## Znf48 Zinc finger protein 48, Mus musculus

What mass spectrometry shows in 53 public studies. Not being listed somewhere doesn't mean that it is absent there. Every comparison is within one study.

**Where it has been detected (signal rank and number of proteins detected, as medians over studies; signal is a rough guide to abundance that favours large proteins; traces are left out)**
- retina  no. 1300 of 6100 (3 studies, 570 to 2700)
- spermatogonia  no. 1600 of 7300 (1 study)
- naive CD4+ T cells  no. 1300 of 4200 (2 studies, 1000 to 1500)
- Th17 cells  no. 2200 of 6000 (1 study)
- Neuro-2a cells  no. 1800 of 3500 (1 study)
- spermatocytes  no. 2600 of 7000 (1 study)
- CGR8 cells  no. 2900 of 6000 (1 study)
- blood basophils  no. 2300 of 3700 (1 study)
- T cells  no. 3200 of 5700 (2 studies, 1600 to 4700)
- hepatoma cells  no. 4000 of 8600 (1 study)
- LM3 cells  no. 3500 of 5800 (1 study)
- embryonic stem cells  no. 3600 of 6400 (9 studies, middle half 2600 to 4000)
- embryo  no. 3500 of 5700 (1 study)
- bone marrow inflammatory monocytes  no. 3900 of 6700 (1 study)
- colon epithelium (Mus musculus with Citrobacter rodentium)  no. 4100 of 6300 (1 study)
- cortical neurons  no. 4800 of 8600 (1 study)
- CD4+ T cells  no. 4500 of 7200 (2 studies, 4000 to 5000)
- lymph node T cells  no. 4600 of 7000 (1 study)
- primary neurons  no. 5300 of 9200 (1 study)
- posterior presomitic mesoderm  no. 4900 of 7400 (1 study)
- anterior presomitic mesoderm  no. 5000 of 7500 (1 study)
- somites  no. 5100 of 7500 (1 study)
- blood progenitor cells  no. 5500 of 8300 (1 study)

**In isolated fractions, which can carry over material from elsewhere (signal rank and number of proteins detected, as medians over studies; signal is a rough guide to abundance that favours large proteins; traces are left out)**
- embryonic stem cells, chromatin  no. 1000 of 7900 (1 study)
- brain microvessels, microvascular fragments  no. 1400 of 9100 (1 study)
- pluripotent stem cells, chromatin  no. 1100 of 5600 (1 study)
- stem cells, chromatin  no. 1100 of 4300 (1 study)
- embryonic stem cells, nucleus  no. 1800 of 6700 (1 study)

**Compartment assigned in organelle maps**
- nuclear chromatin  E14TG2a cells
- chromatin  E14TG2a cells

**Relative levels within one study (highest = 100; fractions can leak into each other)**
- fractions of neural stem cells: nucleus 100, cytosol 34, whole 28

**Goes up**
- mouse embryonic fibroblasts and early iPSC colonies during reprogramming with Yamanaka factors; day 3 vs day 0 of reprogramming, CYLD-deficient: 1.5x (n=3)
- mouse Hepa1-6 hepatoma cells; 6-AN/Cys@ZIF-8 (24 h) vs untreated: 2x (n=4)
- mouse embryonic fibroblast (MEF) cells; osmotic stress (sucrose 450 mosm/L, 24 h) vs control medium, both Bpgm knockdown: 3.3x (n=5)

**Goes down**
- B cells purified from lymph nodes of adult C57BL/6 mice; anti-CD40 (40 h) vs naive: 2.1x (n=3)
- B cells purified from lymph nodes of adult C57BL/6 mice; anti-IgM (40 h) vs naive: 2.6x (n=3)
- B cells purified from lymph nodes of adult C57BL/6 mice; anti-IgM + anti-CD40 (40 h) vs naive: 2.8x (n=3)
- sorted CD45-intermediate B220-intermediate IgM-negative pro- and pre-B cell precursors from bone marrow of mice; leukemia with heterozygous mutant IL7R vs control pro/pre-B cells: 1.6x (n=3)
- mouse embryonic stem cells (E14TG2a) differentiated towards epiblast-like cells; 48 h of epiblast-like cell induction vs untreated: 2.1x (n=4)
- mouse embryonic stem cells (E14TG2a) differentiated towards epiblast-like cells; 72 h of epiblast-like cell induction vs untreated: 2x (n=4)

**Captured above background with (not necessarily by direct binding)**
- anti-HA pull-downs from mouse B3 pre-B cells; HA-IKZF1 wild-type pull-down vs control cells pull-down: 24x (n=3)
- affinity pull-downs from cultured mouse cells; FUS pull-down vs control pull-down: 3.6x (n=4)
- EU-RNA click-chemistry pull-downs from mouse embryonic stem cells; EU-labelled vs no-EU control, 0 h of NANOG degradation: quantified only in EU 0 h (n=3)
- EU-RNA click-chemistry pull-downs from mouse embryonic stem cells; EU-labelled vs no-EU control, 2 h of NANOG degradation: quantified only in EU 2 h (n=3)

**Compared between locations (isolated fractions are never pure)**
- Mus musculus; cTECs vs mTECs: 1.5x lower (n=3)
- mouse neural stem cells; nucleus vs whole cell input: 3.2x higher (n=4)
- mouse neural stem cells; nucleus vs cytosol: 2.9x higher (n=4)

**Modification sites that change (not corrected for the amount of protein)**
- S12 phosphorylation (Q3US17): mouse 3T3-L1 adipocytes differentiated in culture; chronic insulin vs untreated, both insulin-stimulated: 1.5x higher (n=4)
- S12 phosphorylation (Q3US17): mouse Ba/F3 pro-B cells expressing JAK2; JAK2 V617F vs wild-type JAK2, both untreated: quantified only in WT untreated (n=4)
- S12 phosphorylation (Q3US17): mouse embryonic stem cells grown in SILAC medium; etoposide (0.5 µM, 4 h) vs untreated: 1.9x higher (n=2)
- S229 phosphorylation (Q3US17): ULK1/ULK2 double knockout mouse embryonic fibroblasts; HBSS starvation (1 h) vs fed DMEM, in ULK1-re-expressing cells: 2.7x lower (n=5)